# Total proteome of green-stage Haematococcus pluvialis cells grown mixotrophically on acetate [1-195 of 783]

Haematococcus pluvialis is a unicellular freshwater green alga that accumulates the red ketocarotenoid astaxanthin when stressed, for example by strong light. In its unstressed 'green stage' the cells grow vegetatively. This sample comes from a six-day green-stage culture of strain NIES-144 grown in an acetate-containing medium under very dim light, so the cells could use both photosynthesis and acetate as carbon sources.

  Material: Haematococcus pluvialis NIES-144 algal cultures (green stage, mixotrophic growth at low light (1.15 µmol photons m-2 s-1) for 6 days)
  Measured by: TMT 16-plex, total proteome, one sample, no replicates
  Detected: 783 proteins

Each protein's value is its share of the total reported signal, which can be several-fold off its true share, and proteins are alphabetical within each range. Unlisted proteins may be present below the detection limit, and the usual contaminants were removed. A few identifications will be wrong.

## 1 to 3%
  atpA (ATP synthase subunit alpha, chloroplastic) [A0A0S2IDE6]
  atpB (ATP synthase subunit beta, chloroplastic) [A0A0S2IDH6]
  HaLaN_06397 (Chloroplast oxygen-evolving protein 3) [A0A699Z683]
  HaLaN_20650 (Heat shock protein 70) [A0A6A0A1U1]
  HaLaN_21923 (Elongation factor Tu, chloroplastic) [A0A6A0ADK8]
  rbcL (Ribulose bisphosphate carboxylase large chain) [A0A0S2IDA4]

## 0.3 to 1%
  A0A482KHT8 (Ferredoxin-nitrite reductase)
  atpE (ATP synthase epsilon chain, chloroplastic) [A0A0S2IDF9]
  chlB (Light-independent protochlorophyllide reductase subunit B) [A0A2K9YRP7]
  HaLaN_00368 (40S ribosomal protein S19) [A0A699YDA6]
  HaLaN_00470 (Malate dehydrogenase) [A0A699Y9B5]
  HaLaN_00471 (AAA domain-containing protein) [A0A699YFX5]
  HaLaN_00855 (Ribosomal_L14e domain-containing protein) [A0A699YH86]
  HaLaN_00872 (UDP-arabinopyranose mutase) [A0A699YEK7]
  HaLaN_01213 (Membrane AAA-metalloprotease) [A0A699YU61]
  HaLaN_01348 (ATP synthase subunit alpha) [A0A699ZNG3]
  HaLaN_01511 (GMC_OxRdtase_N domain-containing protein) [A0A699YUV5]
  HaLaN_02044 (Coproporphyrinogen oxidase) [A0A699YB31]
  HaLaN_02763 (Isocitrate dehydrogenase) [A0A699YEN3]
  HaLaN_02825 (Cytochrome b6-f-associated phosphoprotein) [A0A699YCK3]
  HaLaN_02898 (Epimerase domain-containing protein) [A0A699YME3]
  HaLaN_03167 (Rubisco activase) [A0A699YMV4]
  HaLaN_03290 (Citrulline--aspartate ligase) [A0A699YGJ4]
  HaLaN_03944 (Luminal-binding protein 5) [A0A699Z0M2]
  HaLaN_04619 (formate C-acetyltransferase) [A0A699YJ11]
  HaLaN_04631 (Chlorophyll a-b binding protein, chloroplastic) [A0A699YT12]
  HaLaN_05316 (Uncharacterized protein) [A0A699YQM4]
  HaLaN_06535 (Dihydrolipoamide acetyltransferase component of pyruvate dehydrogenase complex) [A0A699YLE8]
  HaLaN_08471 (Chlorophyll a-b binding protein, chloroplastic) [A0A699Z187]
  HaLaN_08667 (Phosphoglucomutase (alpha-D-glucose-1,6-bisphosphate-dependent)) [A0A699ZBQ4]
  HaLaN_09288 (triose-phosphate isomerase) [A0A699Z312]
  HaLaN_09459 (Chlorophyll a-b binding protein, chloroplastic) [A0A699YTR9]
  HaLaN_09492 (F-ATPase gamma subunit) [A0A699YWJ4]
  HaLaN_10250 (ATP synthase subunit beta) [A0A699YVM0]
  HaLaN_10850 (Phosphoglycerate kinase) [A0A699YYV6]
  HaLaN_12304 (Heat shock 70kDa protein) [A0A699ZA23]
  HaLaN_12952 (Aldehyde-alcohol dehydrogenase) [A0A699ZL60]
  HaLaN_13210 (Chlorophyll a-b binding protein, chloroplastic) [A0A699ZCJ5]
  HaLaN_13288 (D-fructose-1,6-bisphosphate 1-phosphohydrolase) [A0A699Z2K5]
  HaLaN_14227 (FBPase domain-containing protein) [A0A699Z7J8]
  HaLaN_14829 (Ribulose bisphosphate carboxylase small chain) [Q30CC3]
  HaLaN_15454 (HATPase_c domain-containing protein) [A0A699ZGQ5]
  HaLaN_15471 (Elongation factor 3) [A0A699ZAE7]
  HaLaN_15872 (Citrate synthase) [A0A699Z8L5]
  HaLaN_16531 (Acetohydroxy-acid reductoisomerase) [A0A699ZA77]
  HaLaN_17001 (LCIB_C_CA domain-containing protein) [A0A699ZCW7]
  HaLaN_17110 (Transketolase_1 domain-containing protein) [A0A699ZBN7]
  HaLaN_17607 (Fructose-bisphosphate aldolase) [A0A699YL31]
  HaLaN_20224 (60S acidic ribosomal protein P2) [A0A699ZL16]
  HaLaN_20404 (Malate dehydrogenase) [A0A699ZT76]
  HaLaN_20485 (Component of cytosolic 80S ribosome and 60S large subunit) [A0A699ZVZ8]
  HaLaN_20913 (Uncharacterized protein) [A0A699ZX38]
  HaLaN_21930 (Tubulin beta chain) [A0A699ZQE8]
  HaLaN_22378 (Heat shock protein 90B) [A0A699ZFL3]
  HaLaN_23439 (Chlorophyll a-b binding protein, chloroplastic) [A0A699ZRP0]
  HaLaN_23524 (Uncharacterized protein) [A0A699ZSB1]
  HaLaN_24834 (Phosphopyruvate hydratase) [A0A699ZXB8]
  HaLaN_25066 (Glyceraldehyde-3-phosphate dehydrogenase) [A0A6A0AB96]
  HaLaN_25395 (Glutamine synthetase) [A0A699ZW26]
  HaLaN_25981 (acetyl-CoA C-acyltransferase) [A0A699YQV7]
  HaLaN_26442 (1-hydroxy-2-methyl-2-(E)-butenyl 4-diphosphate synthase) [A0A6A0A667]
  HaLaN_26538 (Heat shock protein 90) [A0A6A0A6F3]
  HaLaN_26619 (Isocitrate dehydrogenase) [A0A6A0A6L7]
  HaLaN_26979 (UVR domain-containing protein) [A0A6A0A789]
  HaLaN_27203 (isocitrate lyase) [A0A6A0A7N9]
  HaLaN_27994 (Uncharacterized protein) [A0A6A0A9D6]
  HaLaN_28131 (ADP/ATP translocase) [A0A6A0AB07]
  HaLaN_29242 (Acetyl-coenzyme A synthetase) [A0A6A0ACU2]
  HaLaN_30582 (UDP-glucose 6-dehydrogenase) [A0A6A0AGU9]
  HaLaN_31310 (Glutamate-1-semialdehyde aminotransferase) [A0A6A0ACY9]
  petA (Cytochrome f) [A0A0S2IDG2]
  psbB (PsbB) [A0A2K9YRZ6]
  psbC (Photosystem II CP43 reaction center protein) [A0A0S2ICV5]
  psbD (Photosystem II D2 protein) [A0A2K9YRN4]
  Q52R84 (14-3-3 protein)
  rps2 (30S ribosomal protein S2, chloroplastic) [A0A2K9YRY2]
  rps3 (30S ribosomal protein S3, chloroplastic) [A0A0S2ICY2]
  tufA (Elongation factor Tu, chloroplastic) [A0A2K9YRK3]

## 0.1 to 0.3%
  A0A0K0TQ45 (Zeta-carotene desaturase)
  atpF (ATP synthase subunit b, chloroplastic) [A0A0S2ID88]
  dxs (1-deoxy-D-xylulose-5-phosphate synthase) [A0A0F6PJK5]
  G9B655 (Acyl carrier protein)
  H2DQ70 (1-deoxy-D-xylulose-5-phosphate reductoisomerase)
  HaLaN_00147 (30S ribosomal protein S16, chloroplastic) [A0A699YCS4]
  HaLaN_00252 (Semialdhyde_dh domain-containing protein) [A0A699YRL5]
  HaLaN_00965 (Adenylate kinase) [A0A699YK45]
  HaLaN_01339 (Actin) [A0A699Y915]
  HaLaN_01507 (MPPA2 protein) [A0A699YG22]
  HaLaN_02028 (CBS domain-containing protein) [A0A699YMF9]
  HaLaN_02229 (Magnesium-protoporphyrin IX monomethyl ester (oxidative) cyclase) [A0A699YKP6]
  HaLaN_02334 (RRM domain-containing protein) [A0A699YDP3]
  HaLaN_03140 (Chlorophyll a-b binding protein, chloroplastic) [A0A699YDC3]
  HaLaN_03364 (Beta-ketoacyl-[acyl-carrier-protein] synthase I) [A0A699YG25]
  HaLaN_03502 (Pentose-5-phosphate 3-epimerase) [A0A699YEP6]
  HaLaN_03704 (40S ribosomal protein S6) [A0A699YF40]
  HaLaN_03898 (60S ribosomal protein L38) [A0A699YFM9]
  HaLaN_04188 (Stearoyl-ACP-desaturase) [A0A699YG98]
  HaLaN_04487 (Ribosom_S30AE_C domain-containing protein) [A0A699YJD5]
  HaLaN_04624 (PFL domain-containing protein) [A0A699YJP7]
  HaLaN_05031 (Polyadenylate-binding protein) [A0A699YSB5]
  HaLaN_05256 (Pyruvate dehydrogenase E1 component subunit alpha) [A0A699YT82]
  HaLaN_05665 (Prohibitin) [A0A699YM10]
  HaLaN_05988 (Chlorophyll a-b binding protein, chloroplastic) [A0A699ZZZ6]
  HaLaN_06051 (Mg-por_mtran_C domain-containing protein) [A0A699Z5I6]
  HaLaN_06252 (MAR-binding protein) [A0A699YV25]
  HaLaN_06296 (Aspartyl-tRNA synthetase) [A0A699YV59]
  HaLaN_06731 (Pyruvate kinase) [A0A699YU80]
  HaLaN_06756 (40S ribosomal protein S18) [A0A699YNY4]
  HaLaN_06917 (1-hydroxy-2-methyl-2-butenyl 4-diphosphate (HMBPP) reducto-isomerase) [A0A699YX58]
  HaLaN_07021 (50S ribosomal protein L9, chloroplastic) [A0A699YN27]
  HaLaN_07122 (Superoxide dismutase) [A0A699YMT3]
  HaLaN_07297 (Thioredoxin domain-containing protein) [A0A699YXK7]
  HaLaN_07877 (Rhodanese domain-containing protein) [A0A699YSH9]
  HaLaN_08200 (Glutamate synthetase) [A0A699YZS4]
  HaLaN_08567 (Nitrate reductase) [A0A699ZBF8]
  HaLaN_08771 (60S ribosomal protein L27a) [A0A6A0AHW5]
  HaLaN_08913 (Thioredoxin domain-containing protein) [A0A699YTZ5]
  HaLaN_10037 (Chlorophyll a-b binding protein, chloroplastic) [A0A699YWT9]
  HaLaN_10345 (Low molecular mass early light-induced protein) [A0A699Z5Y3]
  HaLaN_10454 (Component of cytosolic 80S ribosome and 40S small subunit) [A0A699YYU2]
  HaLaN_10649 (Chlorophyll a-b binding protein, chloroplastic) [A0A699Z5E3]
  HaLaN_10681 (Heat shock protein 70E) [A0A699YWK3]
  HaLaN_10834 (Ribosomal protein L10) [A0A699Z787]
  HaLaN_10923 (Hybrid-cluster protein) [A0A699Z7H6]
  HaLaN_10989 (60S ribosomal protein L7) [A0A699ZGY1]
  HaLaN_11258 (Protein disulfide-isomerase) [A0A699YXT9]
  HaLaN_11838 (Nucleosome assembly protein) [A0A699Z8K8]
  HaLaN_12232 (DJ-1/PfpI family) [A0A699Z9I6]
  HaLaN_12318 (Tubulin alpha chain) [A0A699Z9R9]
  HaLaN_12463 (RAP domain-containing protein) [A0A699ZB59]
  HaLaN_12736 (Uncharacterized protein) [A0A699ZAR4]
  HaLaN_13297 (Uncharacterized protein) [A0A699Z5H4]
  HaLaN_14330 (Peptidylprolyl isomerase) [A0A699Z6A8]
  HaLaN_14379 (glutathione transferase) [A0A699ZFK8]
  HaLaN_14488 (FAS1 domain-containing protein) [A0A699ZF78]
  HaLaN_14737 (Peroxiredoxin) [A0A699ZGI3]
  HaLaN_15549 (Chaperonin) [A0A699Z945]
  HaLaN_15598 (Magnesium-protoporphyrin IX monomethyl ester (oxidative) cyclase) [A0A699ZIW3]
  HaLaN_16038 (60S ribosomal protein L13) [A0A699Z908]
  HaLaN_16242 (Alpha-1,4 glucan phosphorylase) [A0A699Z9L1]
  HaLaN_16361 (20 kDa chaperonin, chloroplastic) [A0A699ZK98]
  HaLaN_16394 (Large ribosomal subunit protein uL6c) [A0A699ZLM9]
  HaLaN_16578 (Protein THYLAKOID FORMATION 1, chloroplastic) [A0A699ZJ88]
  HaLaN_16606 (ADP-glucose pyrophosphorylase) [A0A699ZAI7]
  HaLaN_17551 (Ribonucleoprotein, chloroplastic) [A0A699ZE66]
  HaLaN_17719 (Uncharacterized protein) [A0A699ZFA3]
  HaLaN_17870 (Ribosomal protein) [A0A699ZPR7]
  HaLaN_18045 (Calreticulin) [A0A699ZXY6]
  HaLaN_18190 (Uncharacterized protein) [A0A699ZRE5]
  HaLaN_18194 (N-acetyl-glutamate semialdehyde dehydrogenase) [A0A699ZY96]
  HaLaN_18207 (Methyltransferase) [A0A699ZQI4]
  HaLaN_19210 (FAD-binding FR-type domain-containing protein) [A0A699ZU67]
  HaLaN_19324 (60S ribosomal protein L7a) [A0A699ZIX3]
  HaLaN_19390 (Ribosomal protein L19) [A0A699ZHC1]
  HaLaN_20182 (Plasma membrane ATPase) [A0A699ZWQ4]
  HaLaN_20563 (Geranylgeranyl diphosphate reductase) [A0A699ZLU8]
  HaLaN_20950 (Chlorophyll a-b binding protein, chloroplastic) [A0A699ZUQ4]
  HaLaN_21015 (Vacuolar ATP synthase subunit E) [A0A699ZKX1]
  HaLaN_21760 (Nucleoside diphosphate kinase) [A0A6A0A7C4]
  HaLaN_21973 (Elongation factor G, mitochondrial) [A0A6A0A3B1]
  HaLaN_22318 (Rhodanese domain-containing protein) [A0A699ZXY1]
  HaLaN_22543 (Uncharacterized protein) [A0A699ZYE4]
  HaLaN_22708 (PDZ domain-containing protein) [A0A6A0A3Z5]
  HaLaN_22743 (Ribosomal_L7Ae domain-containing protein) [A0A699ZQB0]
  HaLaN_23175 (Uncharacterized protein) [A0A6A0A490]
  HaLaN_23301 (T-complex 1 subunit zeta) [A0A6A0A165]
  HaLaN_23487 (40S ribosomal protein S11) [A0A6A0ADS0]
  HaLaN_23505 (Component of cytosolic 80S ribosome and 60S large subunit) [A0A699ZU95]
  HaLaN_24324 (Ribosomal protein L3) [A0A6A0A2R5]
  HaLaN_24861 (Cytosol_AP domain-containing protein) [A0A699ZXD7]
  HaLaN_25106 (Clathrin heavy chain) [A0A699ZW24]
  HaLaN_25401 (ATP-grasp domain-containing protein) [A0A6A0A518]
  HaLaN_25559 (Thylakoid lumenal 17.4 kDa protein, chloroplastic) [A0A699ZX47]
  HaLaN_25856 (Chloroplast protein-transporting ATPase) [A0A699ZXY0]
  HaLaN_25898 (Protein disulfide-isomerase) [A0A699ZX91]
  HaLaN_26611 (30S ribosomal protein S9, chloroplastic) [A0A6A0A724]
  HaLaN_26700 (Adenosylhomocysteinase) [A0A6A0A6R6]
  HaLaN_27844 (Aconitate hydratase, mitochondrial) [A0A6A0A9G9]
  HaLaN_28067 (Aldehyde-alcohol dehydrogenase) [A0A6A0AC04]
  HaLaN_28140 (Oxygen-evolving enhancer protein 1, chloroplastic) [A0A6A0ACA9]
  HaLaN_29098 (Succinate dehydrogenase [ubiquinone] flavoprotein subunit, mitochondrial) [A0A6A0A4S2]
  HaLaN_29287 (Mg-protoporphyrin IX chelatase) [A0A6A0ADT3]
  HaLaN_29790 (50S ribosomal protein L11) [A0A6A0AF07]
  HaLaN_30125 (Succinate--CoA ligase) [A0A6A0AFS9]
  HaLaN_30443 (Delta-aminolevulinic acid dehydratase) [A0A6A0AFH9]
  HaLaN_30594 (Pyr_redox_2 domain-containing protein) [A0A699Z2L0]
  HaLaN_31966 (60S ribosomal protein L18a) [A0A6A0AKB0]
  HaLaN_32041 (Uncharacterized protein cdc48) [A0A6A0AJ21]
  HaLaN_32453 (Fructose-bisphosphate aldolase) [A0A6A0AJL3]
  psaC (Photosystem I iron-sulfur center) [A0A0S2ICM7]
  psbA (Photosystem II protein D1) [A0A0S2IDG6]
  psbE (Cytochrome b559 subunit alpha) [A0A0S2IDC1]
  rpl5 (50S ribosomal protein L5, chloroplastic) [A0A0S2IDM4]
  rps18 (30S ribosomal protein S18, chloroplastic) [A0A0S2IDL7]
  rps9 (30S ribosomal protein S9, chloroplastic) [A0A0S2IDI1]

Chloroplast machinery leads the list: ATP synthase alpha and beta, the Rubisco large chain, chloroplast elongation factor Tu, light-harvesting chlorophyll a-b binding proteins and photosystem II core subunits, alongside chaperones such as HSP70 and HSP90. Acetate use shows up as isocitrate lyase of the glyoxylate cycle and acetyl-CoA synthetase ranked high, together with formate C-acetyltransferase and a bifunctional aldehyde-alcohol dehydrogenase. The genome of this alga is poorly annotated, so many proteins carry only domain-based or 'uncharacterized' names.